# Homo sapiens Spindlin-1 (SPIN1) (entries 1 to 234 of 468)

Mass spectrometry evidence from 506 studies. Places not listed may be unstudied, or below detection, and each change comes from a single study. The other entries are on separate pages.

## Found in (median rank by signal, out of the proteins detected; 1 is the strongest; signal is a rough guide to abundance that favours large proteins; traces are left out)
- neurons	no. 760 of 5800 (1 study)
- OE33 cells	no. 610 of 3700 (1 study)
- double-positive cells	no. 950 of 5800 (1 study)
- NCI-H660 cells	no. 1500 of 9500 (1 study)
- naive pluripotent stem cells	no. 980 of 4300 (1 study)
- medulloblastoma tumor	no. 1400 of 8300 (1 study)
- iPSC-derived midbrain progenitor cells	no. 1400 of 6700 (1 study)
- TIG-3 cells	no. 1400 of 6700 (1 study)
- QH cells	no. 1100 of 3500 (1 study)
- teratoma	no. 1100 of 3400 (1 study)
- striatum	no. 580 of 840 (1 study)
- embryoid bodies	no. 1900 of 7200 (1 study)
- brain organoids (Homo sapiens with Oropouche virus)	no. 1600 of 5200 (1 study)
- VCaP cells	no. 1800 of 6300 (2 studies, 1700 to 1900)
- A1847 cells	no. 1500 of 4400 (1 study)
- A2780 cells	no. 1900 of 7300 (3 studies, 710 to 2900)
- HLE-B3 cells	no. 1500 of 4600 (1 study)
- MRC-5 cells	no. 1400 of 3500 (1 study)
- iPSC-derived dopaminergic neurons	no. 2200 of 8800 (1 study)
- lentoid bodies	no. 2200 of 8700 (1 study)
- HMC3 cells	no. 2100 of 8100 (2 studies, 1700 to 2600)
- cerebral cortex	no. 1500 of 3800 (2 studies, 460 to 2500)
- IGROV1 cells	no. 1700 of 5200 (1 study)
- cortical plate	no. 1200 of 2600 (1 study)
- iPSC-derived cortical neurons	no. 1800 of 5500 (2 studies, 1500 to 2000)
- 1321N1 cells	no. 2600 of 11000 (1 study)
- LM2 cells	no. 2200 of 7400 (1 study)
- SK-N-BE(2) cells	no. 2100 of 6600 (2 studies, 2000 to 2100)
- K029A cells	no. 2000 of 6300 (1 study)
- iPSC-derived podocytes	no. 1500 of 3400 (1 study)
- NALM-6 cells	no. 2300 of 8100 (1 study)
- SKOV3-IP1 cells	no. 2100 of 6300 (1 study)
- pluripotent stem cell-derived neurons	no. 1700 of 4100 (1 study)
- skin tumor	no. 2100 of 6500 (1 study)
- soleus muscle	no. 2000 of 5800 (1 study)
- iPSC-derived astrocytes	no. 2200 of 6800 (2 studies, 360 to 4000)
- iPSC-derived macrophages	no. 2500 of 9100 (1 study)
- RS4;11 cells	no. 2100 of 5800 (1 study)
- T-ALL cells	no. 2400 of 7500 (1 study)
- trophectoderm-like cells	no. 2600 of 8600 (1 study)
- mammary xenograft tumor (Homo sapiens with Mus musculus)	no. 2500 of 8100 (1 study)
- embryonic stem cells	no. 2300 of 7100 (6 studies, 1300 to 3500)
- cancer cell lines	no. 2300 of 6900 (2 studies, 1000 to 3600)
- glioma stem cells	no. 2400 of 7000 (3 studies, 1800 to 3900)
- NT2-D1 cells	no. 2000 of 4800 (1 study)
- mobilized peripheral blood CD34+ cells	no. 2600 of 8300 (1 study)
- cerebral organoids	no. 2400 of 6800 (5 studies, 1500 to 4600)
- Ewing sarcoma cells	no. 2500 of 7300 (1 study)
- iPSC-derived neural cells	no. 2700 of 8300 (1 study)
- ventricular zone	no. 1500 of 2600 (1 study)
- SK-MEL-147 cells	no. 2700 of 8000 (1 study)
- iPSC-derived neurons	no. 2500 of 6800 (6 studies, 700 to 4200)
- SQ20B cells	no. 1700 of 3200 (1 study)
- A549-ACE2 cells (Homo sapiens with Severe acute respiratory syndrome coronavirus 2)	no. 2100 of 4800 (1 study)
- HD-MB03 cells	no. 2100 of 4300 (2 studies, 1800 to 2300)
- RD cells	no. 2800 of 7700 (2 studies, 2600 to 2900)
- cortical organoids	no. 2200 of 4900 (4 studies, 1600 to 2800)
- neuroblastoma cells	no. 2000 of 3800 (1 study)
- LGG275 astrocytoma cells	no. 2300 of 5300 (1 study)
- KYSE-270 cells	no. 2900 of 8300 (1 study)
- kidney	no. 2500 of 6400 (1 study)
- GP2d cells	no. 2600 of 6700 (1 study)
- ChiPS4 cells	no. 2000 of 3900 (1 study)
- SH-SY5Y cells	no. 2800 of 7500 (11 studies, middle half 2400 to 3600)
- pluripotent stem cells	no. 2400 of 5600 (1 study)
- SK-N-BE(2) cells (Homo sapiens with Human alphaherpesvirus 3)	no. 2400 of 5600 (1 study)
- MEL202 R625G-DEG cells	no. 2900 of 7900 (1 study)
- QBI-293 cells	no. 2700 of 7000 (1 study)
- iPSC-derived cardiomyocytes	no. 2700 of 6500 (3 studies, 1800 to 3400)
- DAOY cells	no. 2600 of 5900 (2 studies, 1800 to 3300)
- CD4+ T cells	no. 2900 of 7700 (1 study)
- SK-OV-3 cells	no. 2200 of 4400 (4 studies, 1700 to 2700)
- A549-ACE2 cells (Homo sapiens with Severe acute respiratory syndrome-related coronavirus)	no. 2300 of 4800 (1 study)
- HaCaT cells	no. 2800 of 7100 (4 studies, 2200 to 3300)
- HFF-1 cells	no. 2900 of 7200 (2 studies, 2600 to 3100)
- SW480 cells	no. 2900 of 7400 (6 studies, 2500 to 4500)
- stem cell-derived cerebral organoids	no. 2600 of 5600 (1 study)
- iPS cells	no. 2100 of 3800 (4 studies, 1800 to 2400)
- renal proximal tubular epithelial cells	no. 3000 of 7500 (1 study)
- BLM cells	no. 3000 of 7700 (1 study)
- renal proximal tubular epithelial cells (Homo sapiens with BK polyomavirus)	no. 3000 of 7500 (1 study)
- ERα-CALUX cells	no. 2400 of 4700 (1 study)
- induced pluripotent stem cells	no. 3000 of 7700 (15 studies, middle half 2100 to 3200)
- medulloblastoma	no. 3100 of 7700 (2 studies, 1300 to 4800)
- fibroblasts	no. 3000 of 7300 (3 studies, 2900 to 3800)
- kidney organoids	no. 2200 of 3800 (2 studies, 1600 to 2800)
- IMR-32 cells	no. 2000 of 3200 (1 study)
- WPMY-1 cells	no. 2000 of 3100 (1 study)
- Hep3B2.1-7 cells	no. 2900 of 6600 (1 study)
- endometrium	no. 2200 of 4000 (1 study)
- brainstem organoids	no. 2000 of 3000 (1 study)
- U-937 cells	no. 2900 of 6400 (3 studies, 2800 to 4000)
- HT-29 cells	no. 3300 of 8300 (4 studies, 3100 to 4300)
- AC16 cells	no. 2900 of 6500 (2 studies, 2500 to 3300)
- foreskin fibroblasts	no. 3100 of 7200 (1 study)
- frontal lobe	no. 2000 of 3000 (1 study)
- AC16 cells (Homo sapiens with Severe acute respiratory syndrome coronavirus 2)	no. 2400 of 4400 (1 study)
- ovarian clear cell carcinoma cells	no. 2800 of 6100 (1 study)
- H9 embryonic stem cells	no. 2500 of 4600 (1 study)
- Jurkat cells	no. 3200 of 7500 (9 studies, middle half 2800 to 3300)
- midbrain organoids	no. 2400 of 4400 (2 studies, 1700 to 3100)
- SK-N-SH cells (Homo sapiens with Severe acute respiratory syndrome coronavirus 2)	no. 2500 of 4600 (1 study)
- NCI-H292 cells	no. 2800 of 6000 (1 study)
- LX-2 cells	no. 3200 of 7300 (2 studies, 3000 to 3300)
- AML cells	no. 3000 of 6600 (1 study)
- iPSC-derived endothelial cells	no. 3000 of 6700 (1 study)
- dentate gyrus	no. 2600 of 4900 (1 study)
- RKO cells	no. 3000 of 6500 (6 studies, 2200 to 4100)
- PC-3 cells	no. 3400 of 8300 (2 studies, 3300 to 3500)
- KBM-7 cells	no. 3200 of 7500 (1 study)
- Ishikawa cells	no. 3100 of 6800 (1 study)
- 2-cell embryo	no. 2900 of 6100 (1 study)
- 1BR3-hTERT cells	no. 3200 of 7400 (1 study)
- BJ-5ta cells	no. 3000 of 6400 (1 study)
- pancreatic duct-like organoids	no. 2700 of 5200 (2 studies)
- A375 cells	no. 3400 of 8000 (5 studies, 1400 to 5000)
- urothelial cells (Homo sapiens with BK polyomavirus)	no. 3300 of 7500 (1 study)
- BT-549 cells	no. 3200 of 7000 (3 studies, 2600 to 3300)
- ES-2 cells	no. 2600 of 4800 (1 study)
- blastocyst	no. 2900 of 5800 (1 study)
- colon cancer cells	no. 3000 of 6100 (1 study)
- SW620 cells	no. 3100 of 6800 (3 studies, 2800 to 3500)
- induced neurons	no. 3100 of 6700 (4 studies, 1700 to 3200)
- MD55A3 cells	no. 3300 of 7700 (1 study)
- SU.86.86 cells	no. 3400 of 7900 (1 study)
- osteosarcoma cells	no. 3200 of 7100 (1 study)
- HK-2 cells (Homo sapiens with Severe acute respiratory syndrome coronavirus 2)	no. 2500 of 4300 (1 study)
- OVSAHO cells	no. 2700 of 5000 (1 study)
- HFFF-TERT fibroblasts	no. 3200 of 6900 (2 studies, 3100 to 3300)
- HEK293T cells	no. 3200 of 7000 (22 studies, middle half 2600 to 3800)
- telencephalic organoids	no. 3000 of 5900 (1 study)
- HT-1080 cells	no. 3600 of 8500 (2 studies, 3500 to 3600)
- EBC-1 cells	no. 3200 of 7100 (1 study)
- umbilical vein endothelial cells	no. 3100 of 6500 (1 study)
- urothelial cells	no. 3300 of 7500 (1 study)
- U2OS cells	no. 3200 of 6600 (11 studies, middle half 2500 to 3500)
- A549 cells (Homo sapiens with Influenza A virus)	no. 3600 of 8600 (3 studies, 3600 to 4600)
- breast tumor	no. 2700 of 4900 (1 study)
- HFFF-TERT fibroblasts (Homo sapiens with Vaccinia virus)	no. 3300 of 6900 (2 studies, 3100 to 3400)
- iPSC-derived midbrain dopaminergic neurons	no. 3200 of 6800 (2 studies, 2200 to 4300)
- OVCAR-8 cells	no. 2500 of 4100 (2 studies, 1500 to 3500)
- leukemic stem/progenitor cells	no. 3500 of 7800 (1 study)
- U-87 MG cells	no. 3500 of 7900 (2 studies, 3300 to 3800)
- PSN1 cells	no. 3800 of 8900 (1 study)
- low-grade serous ovarian carcinoma cell lines	no. 3000 of 5500 (1 study)
- pericytes (Homo sapiens with Human immunodeficiency virus 1 with Severe acute respiratory syndrome coronavirus 2)	no. 3200 of 6500 (1 study)
- NCI-H1568 cells	no. 3400 of 7200 (1 study)
- CD34+ hematopoietic stem/progenitor cells	no. 3400 of 7000 (1 study)
- MOLT-4 cells	no. 3000 of 5600 (2 studies, 2700 to 3300)
- prostate cancer organoids	no. 3400 of 7100 (1 study)
- HEK293 cells	no. 3400 of 7100 (31 studies, middle half 2700 to 4000)
- cervical squamous cell carcinoma cells	no. 3300 of 6300 (1 study)
- HepG2 cells	no. 3700 of 8200 (9 studies, middle half 3100 to 4300)
- pericytes	no. 3300 of 6500 (1 study)
- skin fibroblasts	no. 3100 of 5700 (3 studies, 1400 to 3300)
- astrocytes (Homo sapiens with Human immunodeficiency virus 1 with Severe acute respiratory syndrome coronavirus 2)	no. 3100 of 5600 (1 study)
- MEG-01 cells	no. 3500 of 7300 (2 studies, 3100 to 3900)
- NCI-H1975 cells	no. 3700 of 7900 (1 study)
- Hs 578T cells	no. 3100 of 5600 (2 studies, 2400 to 3800)
- CaOV3 cells	no. 2900 of 5000 (1 study)
- hTERT RPE-1 cells	no. 3500 of 7100 (3 studies, 2300 to 3700)
- MFM223 and MDA-MB-231 cells	no. 3400 of 6900 (1 study)
- BT-474 cells	no. 3200 of 6100 (3 studies, 3100 to 4000)
- VL-17A cells	no. 3200 of 6100 (1 study)
- peripheral blood leukemia cells	no. 3100 of 5600 (3 studies, 2600 to 3500)
- U1 cells (Homo sapiens with Human immunodeficiency virus 1)	no. 3300 of 6400 (1 study)
- BE(2)-C cells	no. 3600 of 7400 (1 study)
- KG-1 cells	no. 3200 of 6000 (1 study)
- A431 cells	no. 3700 of 8000 (2 studies, 2900 to 4500)
- 143B cells	no. 2800 of 4500 (1 study)
- MM.1S cells	no. 3500 of 7000 (3 studies, 2200 to 3800)
- OECM-1 cells	no. 3400 of 6700 (1 study)
- pericytes (Homo sapiens with Severe acute respiratory syndrome coronavirus 2)	no. 3400 of 6500 (1 study)
- HCT116 cells	no. 3400 of 6500 (20 studies, middle half 2900 to 3700)
- MDA-MB-468 cells	no. 3900 of 8800 (2 studies)
- OV231 cells	no. 3500 of 7200 (1 study)
- N/TERT-1 keratinocytes	no. 3500 of 6900 (1 study)
- C-28/I2 cells	no. 2600 of 3800 (1 study)
- Huh7 cells (Homo sapiens with Severe acute respiratory syndrome coronavirus 2)	no. 3700 of 7600 (1 study)
- KG-1a cells	no. 3200 of 6000 (1 study)
- prostate cancer cells	no. 4100 of 9600 (1 study)
- THP-1 cells	no. 3300 of 6100 (4 studies, 2400 to 3800)
- MKL-1 cells (Homo sapiens with Merkel cell polyomavirus)	no. 2600 of 3900 (1 study)
- SaOS-2 cells	no. 3100 of 5400 (2 studies, 1500 to 4700)
- Huh7 cells	no. 3700 of 7500 (8 studies, middle half 3500 to 4500)
- DLD-1 cells	no. 4000 of 8900 (3 studies, 3600 to 5100)
- articular chondrocytes	no. 3600 of 7200 (1 study)
- HEK293 Flp-In cells	no. 3900 of 8400 (1 study)
- OVCAR-3 cells	no. 4000 of 8700 (2 studies)
- 293T cells (Homo sapiens with Severe acute respiratory syndrome coronavirus 2)	no. 3700 of 7600 (1 study)
- LP-1 cells	no. 3900 of 8100 (1 study)
- NBL-S cells	no. 2700 of 3900 (1 study)
- KURAMOCHI cells	no. 3100 of 5100 (1 study)
- Kasumi-1 cells	no. 3100 of 5200 (2 studies)
- T cells	no. 2900 of 4600 (2 studies, 2300 to 3500)
- KM12SM cells	no. 3500 of 6700 (1 study)
- GAMG cells	no. 3600 of 7000 (2 studies, 3400 to 3800)
- induced hepatocytes	no. 3300 of 5900 (1 study)
- MV4-11 cells	no. 3700 of 7000 (4 studies, 3200 to 3900)
- iPSC-derived myoblasts	no. 3300 of 5700 (1 study)
- OPM-2 cells	no. 3900 of 8100 (1 study)
- astrocytes (Homo sapiens with Severe acute respiratory syndrome coronavirus 2)	no. 3300 of 5600 (1 study)
- Huh7 cells (Homo sapiens with SARS coronavirus)	no. 3500 of 6500 (1 study)
- lung adenocarcinoma cells	no. 3700 of 7100 (2 studies, 1600 to 5800)
- SUM159PT cells	no. 3500 of 6400 (3 studies, 3300 to 4000)
- MAST109 cells	no. 4100 of 8700 (1 study)
- LPS141 cells	no. 3600 of 6600 (1 study)
- dermal fibroblasts	no. 3500 of 6400 (3 studies, 1900 to 4300)
- HSMM-C3 cells	no. 2800 of 4100 (1 study)
- T47D cells	no. 3600 of 6900 (1 study)
- H460 cells	no. 3600 of 6500 (1 study)
- COR-L24 cells	no. 4100 of 8500 (1 study)
- BeWo b30 cells	no. 2800 of 4000 (1 study)
- DKFZ-BT40 cells	no. 3300 of 5600 (1 study)
- Merkel cell carcinoma xenograft tumor (Homo sapiens with Mus musculus)	no. 4600 of 11000 (1 study)
- fibroblasts (Homo sapiens with Murine respirovirus)	no. 3800 of 7300 (1 study)
- lymphoma cell lines	no. 4200 of 9100 (1 study)
- MIA PaCa-2 cells	no. 3700 of 7000 (3 studies, 3100 to 4400)
- SNU-423 cells	no. 3600 of 6600 (1 study)
- Mono-Mac-6 cells	no. 3400 of 6000 (1 study)
- keratinocytes	no. 2900 of 4200 (1 study)
- ovarian tumor	no. 4000 of 8100 (2 studies, 3400 to 4600)
- HUVEC	no. 4200 of 8900 (2 studies, 3400 to 5000)
- 293T cells	no. 3900 of 7600 (1 study)
- ARPE-19 cells	no. 4000 of 8300 (1 study)
- AML blasts	no. 3400 of 5800 (2 studies)
- Flp-In T-REx 293 cells	no. 4100 of 8300 (1 study)
- A673 cells	no. 3400 of 5900 (2 studies, 3000 to 3900)
- LS1034 cells	no. 4000 of 7900 (1 study)
- peripheral blood AML blasts	no. 3300 of 5500 (1 study)
- 22Rv1 cells	no. 3500 of 6200 (2 studies, 1900 to 5100)
- iPSC-derived neuronal cells	no. 3900 of 7600 (1 study)
- MDA-MB-231 cells	no. 3500 of 6100 (12 studies, middle half 2900 to 3900)
- EGI-1 cells	no. 3400 of 5800 (1 study)